Mus musculus Arhgap25 – Rho GTPase-activating protein 25

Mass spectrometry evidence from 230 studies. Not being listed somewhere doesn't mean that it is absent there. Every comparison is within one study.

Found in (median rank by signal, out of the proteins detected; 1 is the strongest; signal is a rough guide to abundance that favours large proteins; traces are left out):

* peritoneal mast cells: rank 320 of 4700 (1 study)
* spleen B cells: rank 440 of 5900 (2 studies, 400 to 470)
* lung neutrophils: rank 400 of 4000 (2 studies, 390 to 410)
* naive CD4+ T cells: rank 390 of 3500 (4 studies, 270 to 1100)
* B cells: rank 530 of 6000 (3 studies, 300 to 570)
* bone marrow neutrophils: rank 440 of 4000 (3 studies, 400 to 1000)
* activated B cells: rank 750 of 7800 (2 studies, 600 to 890)
* visceral adipose tissue: rank 800 of 8700 (1 study)
* marginal zone B cells: rank 730 of 4900 (1 study)
* splenic marginal zone B cells: rank 730 of 4900 (1 study)
* peritoneal exudate cells: rank 740 of 4700 (1 study)
* gonadal white adipocytes: rank 980 of 7600 (1 study)
* spleen: rank 900 of 6300 (12 studies, middle half 640 to 1900)
* lymph node T cells: rank 960 of 7000 (1 study)
* mast cells: rank 960 of 6600 (1 study)
* splenic red pulp macrophages: rank 960 of 6400 (1 study)
* blood basophils: rank 740 of 3700 (1 study)
* cultured microglia: rank 1000 of 7000 (1 study)
* alveolar macrophages: rank 780 of 4000 (1 study)
* natural killer cells: rank 830 of 4600 (2 studies, 560 to 1100)
* bone marrow pro/pre-B cells: rank 820 of 4200 (1 study)
* induced regulatory T cells: rank 820 of 3800 (1 study)
* bone marrow-derived macrophages: rank 960 of 5100 (11 studies, middle half 680 to 1400)
* Hoxb8-derived macrophages: rank 1000 of 5100 (2 studies, 930 to 1100)
* CD4+ T cells: rank 1100 of 6600 (8 studies, middle half 940 to 2100)
* γδT17 cells: rank 1100 of 6100 (1 study)
* activated CD4+ T cells: rank 970 of 4600 (2 studies, 930 to 1000)
* thalamus: rank 1400 of 8800 (1 study)
* dorsal root ganglion macrophages: rank 640 of 1900 (1 study)
* dendritic cells: rank 350 of 560 (1 study)
* aortic arch: rank 620 of 1700 (1 study)
* spleen T cells: rank 870 of 3300 (1 study)
* T cells: rank 1200 of 6100 (3 studies, 910 to 3100)
* blood myeloid cells: rank 1200 of 6000 (1 study)
* preosteoclasts: rank 1200 of 5600 (1 study)
* naive CD8+ T cells: rank 1100 of 4700 (2 studies, 920 to 1300)
* bone marrow-derived dendritic cells (Mus musculus with Murine coronavirus): rank 870 of 2600 (1 study)
* microglia: rank 1300 of 6000 (9 studies, middle half 1100 to 2200)
* bone marrow-derived dendritic cells: rank 940 of 2900 (2 studies, 870 to 1000)
* liver sinusoidal endothelial cells: rank 1500 of 6500 (1 study)
* Hoxb8-derived neutrophils: rank 1200 of 3900 (1 study)
* macrophages: rank 1400 of 5500 (2 studies, 500 to 2400)
* MutuDC cells: rank 1600 of 6400 (1 study)
* forearm bone: rank 1600 of 6400 (1 study)
* activated splenocytes: rank 1400 of 5000 (1 study)
* immortalized macrophages: rank 1200 of 3400 (2 studies, 1100 to 1300)
* femur: rank 1600 of 6200 (1 study)
* pelvis: rank 1600 of 6100 (1 study)
* epididymal white adipose tissue: rank 1600 of 5500 (4 studies, 1500 to 4700)
* Th2 cells: rank 1800 of 7200 (2 studies, 1500 to 2200)
* synovial fluid: rank 970 of 2000 (1 study)
* Th17 cells: rank 1700 of 6000 (1 study)
* IMG microglial cells: rank 2000 of 7700 (2 studies, 1700 to 2200)
* thymus: rank 2000 of 7800 (3 studies, 910 to 2900)
* AML cells: rank 1800 of 5600 (1 study)
* calvaria: rank 1600 of 4600 (1 study)
* N9 microglia: rank 1900 of 6300 (1 study)
* spinal cord macrophages: rank 2200 of 8400 (1 study)
* subcutaneous adipose tissue: rank 2300 of 8700 (1 study)
* lineage-negative bone marrow cells: rank 1600 of 4000 (1 study)
* blood progenitor cells: rank 2300 of 8300 (1 study)
* bone marrow: rank 1700 of 4400 (4 studies, 1500 to 2200)
* BMA3.1A7 cells: rank 1900 of 5500 (1 study)
* ovary: rank 2200 of 6900 (2 studies, 640 to 3700)
* immortalized bone marrow-derived macrophages: rank 1800 of 4400 (5 studies, 440 to 2800)
* J774A.1 cells: rank 2100 of 5900 (1 study)
* peritoneal macrophages: rank 2300 of 6800 (1 study)
* bEnd.3 cells: rank 2100 of 5300 (2 studies)
* aorta: rank 1300 of 1900 (1 study)
* liver endothelial cells: rank 1900 of 4100 (1 study)
* kidney abscess (Mus musculus with Staphylococcus aureus): rank 1300 of 2100 (1 study)
* RAW264.7 cells (Mus musculus with Streptococcus suis): rank 1600 of 2800 (1 study)
* cortex: rank 2500 of 6700 (1 study)
* preMegE bone marrow progenitors: rank 2000 of 4200 (1 study)
* bone marrow-derived macrophages (Mus musculus with Mycobacterium avium): rank 1400 of 2100 (1 study)
* forebrain: rank 2700 of 7600 (1 study)
* CD8+ T cells: rank 2600 of 6700 (12 studies, middle half 1500 to 2700)
* bone marrow inflammatory monocytes: rank 2600 of 6700 (1 study)
* cortical GFP-negative cells: rank 2100 of 3900 (2 studies, 1800 to 2400)
* lung: rank 2700 of 6300 (13 studies, middle half 2500 to 3500)
* RAW264.7 cells: rank 2400 of 4900 (3 studies, 110 to 2800)
* corpus callosum: rank 2300 of 4500 (1 study)
* inhibitory forebrain neurons: rank 2200 of 3800 (1 study)
* subcutaneous white adipose tissue: rank 3000 of 6900 (2 studies, 2000 to 4000)
* hematopoietic progenitor cells: rank 3000 of 6600 (1 study)
* glomeruli: rank 3600 of 9700 (1 study)
* striatum: rank 3100 of 7200 (4 studies, 2300 to 3500)
* cerebral cortex: rank 3100 of 6900 (6 studies, 2700 to 4800)
* Ba/F3 cells: rank 2800 of 5300 (2 studies, 2200 to 3300)
* cytotoxic T cells: rank 3100 of 6600 (5 studies, 2100 to 3400)
* prefrontal cortex: rank 3000 of 6200 (3 studies, 2500 to 3000)
* diaphragm: rank 3000 of 6100 (1 study)
* brown adipose tissue: rank 3100 of 6600 (2 studies, 2800 to 3400)
* bone marrow monocytes: rank 2500 of 4100 (1 study)
* neuroblastoma tumor: rank 3500 of 8200 (2 studies, 2800 to 4200)
* T-cell blasts: rank 2500 of 4100 (1 study)
* BV-2 cells: rank 3200 of 6200 (3 studies, 3100 to 3300)
* Hoxb8 progenitor cells: rank 2800 of 4800 (1 study)
* leukemia stem cells: rank 3300 of 6100 (2 studies, 2200 to 4300)
* brain: rank 3600 of 6800 (14 studies, middle half 3400 to 4200)
* lung tumor: rank 3400 of 5500 (1 study)
* liver-recruited macrophages: rank 3100 of 4600 (1 study)
* heart: rank 3700 of 6500 (3 studies, 3600 to 3900)
* kidney glomerulus: rank 4400 of 8800 (1 study)
* brain endothelial cells: rank 3400 of 5200 (2 studies, 2000 to 4700)
* liver: rank 4300 of 7100 (13 studies, middle half 3700 to 4500)
* cortical astrocytes: rank 4300 of 6500 (1 study)
* jejunum: rank 4800 of 7600 (2 studies, 2900 to 6600)
* adipose tissue: rank 4400 of 6500 (1 study)
* gonadal adipose tissue: rank 4400 of 6400 (1 study)
* mammary xenograft tumor (Homo sapiens with Mus musculus): rank 5200 of 8300 (1 study)
* kidney: rank 5200 of 8100 (4 studies, 4500 to 5600)
* intestine: rank 5100 of 7800 (2 studies, 4700 to 5500)

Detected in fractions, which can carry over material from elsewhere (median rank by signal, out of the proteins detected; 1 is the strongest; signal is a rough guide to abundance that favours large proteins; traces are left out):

* bone marrow-derived dendritic cells, phagosomes: rank 210 of 2300 (1 study)
* bone marrow neutrophils, neutrophil extracellular traps: rank 480 of 4600 (1 study)
* bone marrow-derived macrophages, phagosomes: rank 440 of 2100 (1 study)
* gonadal white adipocytes, culture medium: rank 800 of 6900 (1 study)
* bone marrow neutrophils, neutrophil extracellular traps (Mus musculus with SFTS virus): rank 720 of 4200 (1 study)
* spleen, integral membranes: rank 660 of 2200 (1 study)
* bone marrow, cytoplasm: rank 1200 of 7300 (1 study)
* cerebral cortex, synaptoneurosomes: rank 2500 of 8600 (1 study)

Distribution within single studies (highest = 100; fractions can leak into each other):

* spleen 100, thymus 46, lung 29
* cultured microglia 100, microglia 27, BV-2 cells 13
* brain 100, liver 54, kidney 50
* spleen 100, bone marrow 96, lung 40, brain 40, down to heart 26
* striatum 100, frontal cortex 61, tectum 56, septum 37, down to cerebellum 10

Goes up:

* TLR9 ligand added vs none, in wild-type B cells stimulated with anti-IgM and anti-CD40, in splenic CD23+ B cells from mice, purified and stimulated in vitro: 1.5× (n=4)
* TLR9 ligand added vs none, in Rock1 knockout B cells stimulated with anti-IgM and anti-CD40, in splenic CD23+ B cells from mice, purified and stimulated in vitro: 1.5× (n=4)
* high-fat diet vs normal chow diet, in interscapular brown adipose tissue of mice: 2.1× (n=4)
* lysolecithin lesion at 14 dpi vs no injection, in corpus callosum of mice: 1.7× (n=5)
* Usp30 knockout vs wild type, IL-2 maintained, in in vitro activated cytotoxic T lymphocytes from mouse, maintained in IL-2: 1.5× (n=4)
* Usp30 knockout vs wild type, both restimulated with anti-CD3 for 4.5 h, in in vitro activated cytotoxic T lymphocytes from mouse, maintained in IL-2: 1.5× (n=4)
* 8 weeks high-fat diet vs 8 weeks regular chow, in epididymal visceral white adipose tissue of mice: 63× (n=5)
* 4 weeks high-fat diet then 4 weeks chow vs 8 weeks regular chow, in epididymal visceral white adipose tissue of mice: 65× (n=5)
* medium from Atg7 knockout adipocytes vs medium from wild type adipocytes, both on high-fat diet, in medium conditioned for 24 h by gonadal white adipose tissue adipocytes from high-fat-diet-fed mice: 1.8× (n=4)
* Tg-SwDI vs wild type, both placebo treated, in hippocampus of female mice: 1.3× (n=4)
* day 4 neutrophils vs day 0 progenitors, control cells, in neutrophils differentiated from mouse Hoxb8 cells for 4 days vs mouse Hoxb8 cell-derived progenitors, before differentiation: 4.1× (n=3)
* AML1-ETO-driven vs MLL-AF9-driven leukemia, in leukemia stem cell-enriched GFP+Kit+ bone marrow cells from mice transplanted with LSK cells transduced with an oncogene: 1.9× (n=4)
* CDAHFD vs regular chow, in liver of mice: 2.8× (n=6)
* CCl4 vs olive oil control, in liver of male C57BL/6 mice: 2.1× (n=3)
* hepatocyte Tsc1 knockout with RagA GTP vs wild type, in livers of adult female mice after 24 h fasting: 1.4× (n=4)
* hepatocyte-specific Atg7 knockout vs control, in cytoplasmic fraction of livers from 3-month-old C57BL/6 mice: 2.1×
* fast food-mimicking diet vs low-fat diet, both at 22 °C for 24 weeks, in liver of adult male mice: 4.3× (n=6)
* high-fat diet vs normal chow diet, in liver of mice: 1.7× (n=8)
* tirapazamine-resistant subline (kept in 5 µM tirapazamine) vs parental line, in mouse MH22a hepatoma cells: 1.8× (n=3)
* cerulein-induced acute pancreatitis vs sham, in pancreas of mice: 2.6× (n=6)
* imiquimod with vehicle gel vs vehicle gel only, in back skin of adult mice: 2× (n=6)
* zygotene vs leptotene spermatocytes, in sorted male germ cells from mouse testis: 1.7× (n=3)
* 4 weeks vs 1 week of age, in spleen of C57BL/6J mice: 2.4× (n=10)
* human aromatase overexpression (AROM+) vs wild type, in testis of 11-month-old male mice: quantified only in AROM+ (n=3)

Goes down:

* LPS + IL-4 stimulation vs naive, in primary B cells from mouse lymph nodes, activated in culture: 2.6× (n=3)
* activated vs naive, in primary B cells from mouse lymph nodes: 2.5× (n=3)
* LPS and IL-4 (24 h) vs naive, in CD19+ B cells sorted from lymph nodes of adult C57BL/6 mice: 1.8× (n=3)
* anti-CD40 + IL-4 (40 h) vs naive, in B cells purified from lymph nodes of adult C57BL/6 mice: 2.4× (n=3)
* anti-IgM (40 h) vs naive, in B cells purified from lymph nodes of adult C57BL/6 mice: 2.8× (n=3)
* anti-IgM + anti-CD40 (40 h) vs naive, in B cells purified from lymph nodes of adult C57BL/6 mice: 3.3× (n=3)
* anti-IgM + anti-CD40 + IL-4 (40 h) vs naive, in B cells purified from lymph nodes of adult C57BL/6 mice: 4.1× (n=3)
* anti-IgM + IL-4 (40 h) vs naive, in B cells purified from lymph nodes of adult C57BL/6 mice: 4.1× (n=3)
* leukemia with homozygous mutant IL7R vs control pro/pre-B cells, in sorted CD45-intermediate B220-intermediate IgM-negative pro- and pre-B cell precursors from bone marrow of mice: 2× (n=3)
* CD3/CD28 activation for 24 h vs non-stimulated, empty vector, in primary CD4+ T cells from mice transduced with an empty vector: 1.6× (n=4)
* CD3/CD28 activation for 48 h vs non-stimulated, empty vector, in primary CD4+ T cells from mice transduced with an empty vector: 2× (n=4)
* CD3/CD28 stimulation for 48 h vs not stimulated, Foxk1 knockout, in CD8+ T cells from wild-type mice: 3.5× (n=4)
* LPS (6 h) vs untreated, in immortalized mouse macrophages (wild type): 1.6× (n=3)
* LPS (24 h) vs untreated, in immortalized mouse macrophages (wild type): 2× (n=3)
* LPS (6 h) vs untreated, in MARCKS knockout cells, in immortalized mouse macrophages with CRISPR MARCKS knockout: 2.5× (n=3)
* LPS (24 h) vs untreated, in MARCKS knockout cells, in immortalized mouse macrophages with CRISPR MARCKS knockout: 2.1× (n=3)
* NPLC0393 vs no NPLC0393, both with CCl4, in liver of male C57BL/6 mice: 1.8× (n=3)
* 24 h activation with anti-CD3/CD28 vs resting, young mice, in naive CD4+ T cells purified from spleens of mice: 2.7× (n=3)
* 24 h 2D culture of primary hepatocytes vs whole liver, in primary hepatocytes isolated from liver of adult male C57BL/6NTac mice and 2D-cultured vs liver of adult male C57BL/6NTac mice: quantified only in Liver (n=8)
* spared nerve injury vs sham surgery, 14 days after, in sciatic nerve of 4-week-old male mice: 1.9× (n=6)
* cold (5 °C) vs thermoneutral (30 °C), 3 weeks, in subcutaneous white adipose tissue of male C57BL/6J mice: 1.5× (n=5)
* high-fat diet in low responders vs control diet, in visceral white adipose tissue of adult male C57BL/6 mice: 5.9× (n=6)

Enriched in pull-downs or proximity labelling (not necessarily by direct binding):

* hydroxylamine-treated vs no-hydroxylamine control, untreated cells, in acyl-biotin exchange pull-downs from immortalized mouse bone marrow-derived macrophages: 2.6× (n=3)
* PSD-targeted TurboID vs no TurboID, in streptavidin pull-downs from somatosensory cortex of Tlx3-Cre mice (layer 5 IT neurons): quantified only in Tlx3 PSD (n=2)

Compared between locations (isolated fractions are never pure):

* CD11b-high vs CD11b-low precursors, both from control mice, in Mus musculus bone marrow monocytes: 1.6× higher (n=4)
* cerebellum vs frontal cortex, in Mus musculus: 6.2× lower (n=8)
* kidney vs brain, in Mus musculus: 2.1× lower (n=2)
* liver vs brain, in Mus musculus: 1.9× lower (n=2)
* lung vs kidney, in Mus musculus: quantified only in lung (n=3)
* sorted mast cells vs total peritoneal exudate cells, in Mus musculus: 2× higher (n=6)
* preCFU-E vs preMegE, both wild type, in Mus musculus: 3.1× lower (n=3)
* TIS vs parental cell lysate, in Mus musculus T-cell blasts: 2.8× higher (n=3)
* TIS vs parental cell lysate, in Mus musculus T-cell blasts: 4.3× higher (n=3)
* thymus vs spleen, in Mus musculus: 2.5× lower (n=3)

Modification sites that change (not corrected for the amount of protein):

* S363 phosphorylation (Q8BYW1): JAK2 V617F vs wild-type JAK2, both untreated, in mouse Ba/F3 pro-B cells expressing JAK2: 1.5× higher (n=4)
* S363 phosphorylation (Q8BYW1): EPO vs untreated, wild-type JAK2, in mouse Ba/F3 pro-B cells expressing JAK2: 1.8× higher (n=4)
* S363 phosphorylation (Q8BYW1): ruxolitinib and EPO vs EPO alone, wild-type JAK2, in mouse Ba/F3 pro-B cells expressing JAK2: 2.4× lower (n=4)
* S396 phosphorylation (Q8BYW1): Ybx1 shRNA knockdown vs non-targeting shRNA, in mouse Ba/F3 pro-B cells expressing JAK2 V617F: 1.7× higher (n=4)
* S403 phosphorylation (Q8BYW1): JAK2 V617F vs wild-type JAK2, both untreated, in mouse Ba/F3 pro-B cells expressing JAK2: 1.7× higher (n=4)
* S408 phosphorylation (Q8BYW1): EPO vs untreated, wild-type JAK2, in mouse Ba/F3 pro-B cells expressing JAK2: 1.5× higher (n=4)
* S509 phosphorylation (Q8BYW1): JAK2 V617F vs wild-type JAK2, both untreated, in mouse Ba/F3 pro-B cells expressing JAK2: 1.6× higher (n=4)